**At1g01080 (RNA-binding (RRM/RBD/RNP motifs) family protein) in Arabidopsis thaliana**

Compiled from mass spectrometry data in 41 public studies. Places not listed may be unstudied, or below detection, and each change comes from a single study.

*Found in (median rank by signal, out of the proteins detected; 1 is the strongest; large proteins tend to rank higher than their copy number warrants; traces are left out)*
- leaf — no. 660 of 2600 (12 studies, middle half 550 to 740)
- rosette — no. 520 of 1600 (3 studies, 380 to 840)
- seedling — no. 1100 of 3800 (13 studies, middle half 700 to 1300)
- shoot — no. 1400 of 5000 (2 studies, 810 to 2100)
- whole plant — no. 1500 of 4600 (5 studies, 990 to 1700)
- leaf epidermis (Arabidopsis thaliana with Fusarium graminearum) — no. 1400 of 3600 (1 study)
- seedling (Arabidopsis thaliana with Actinacidiphila bryophytorum) — no. 1200 of 2400 (1 study)
- leaf epidermis — no. 1600 of 3700 (1 study)
- seedling (Arabidopsis thaliana with Actinacidiphila cocklensis) — no. 1300 of 2400 (1 study)
- seed — no. 5300 of 7800 (1 study)

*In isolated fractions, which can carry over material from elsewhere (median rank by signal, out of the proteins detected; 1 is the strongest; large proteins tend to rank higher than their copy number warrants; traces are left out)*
- leaf, thylakoid membranes — no. 550 of 2000 (1 study)

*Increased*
- 24 h white light vs 0 h (etiolated) [whole seedlings of Arabidopsis thaliana Col-0 grown 3 days in the dark]: 2.2x (n=3)
- 72 h white light vs 0 h (etiolated) [whole seedlings of Arabidopsis thaliana Col-0 grown 3 days in the dark]: 4.2x (n=3)
- 96 h white light vs 0 h (etiolated) [whole seedlings of Arabidopsis thaliana Col-0 grown 3 days in the dark]: 3.8x (n=3)

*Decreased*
- pNHP2 line vs wild type [leaves of 28-day-old Arabidopsis thaliana plants]: 1.5x (n=3)
- Cvi-0 vs Col-0, imbibed seeds, monosomal fraction [seeds of Arabidopsis thaliana accession Cvi-0 vs seeds of Arabidopsis thaliana accession Col-0]: 3.5x (n=3)
- bpg2 mutant with heterozygous uS10c deletion vs wild type [3-day-old Arabidopsis thaliana seedlings]: 2.2x (n=3)
- 150 mM NaCl for 2 days vs untreated, in Col-0 [seedlings of Arabidopsis thaliana Col-0]: 2.1x (n=3)
- lincomycin vs untreated, in Col-0 [6-day-old Arabidopsis thaliana Col-0 seedlings]: 22x (n=3)
- lincomycin vs untreated, in gun1-102 mutant [6-day-old Arabidopsis thaliana gun1-102 mutant seedlings]: 20x (n=3)
- var1-1 mutant vs wild type, under cold stress at 12 °C [whole Arabidopsis thaliana plants]: 2.3x (n=3)
- proUBQ10::sfGFP-MfnG (OMY-producing) vs wild type [shoots of 14-day-old Arabidopsis thaliana seedlings grown on MS Gelzan plates]: 1.9x (n=3)
- nitrogen starvation vs control with nitrogen [Arabidopsis thaliana Col-0 plants]: 2.4x (n=4)
- carbon starvation vs control with carbon, in atg5 knockout [Arabidopsis thaliana plants]: 1.5x (n=4)
- nitrogen starvation vs control with nitrogen, in atg5 knockout [Arabidopsis thaliana plants]: 2.5x (n=4)
- nitrogen starvation vs control with nitrogen, in atg7 knockout [Arabidopsis thaliana plants]: 3.2x (n=4); this study has 2 more such comparisons

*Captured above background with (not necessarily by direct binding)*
- AtGRP7 RNA-bait pull-down vs empty beads [pull-downs with beads from nucleoplasmic protein extract of Arabidopsis thaliana]: 14x (n=4)
- GFP-FREE1 pull-down vs GFP alone [anti-GFP pull-downs from Arabidopsis thaliana seedlings]: quantified only in GFP-FREE1 (n=3)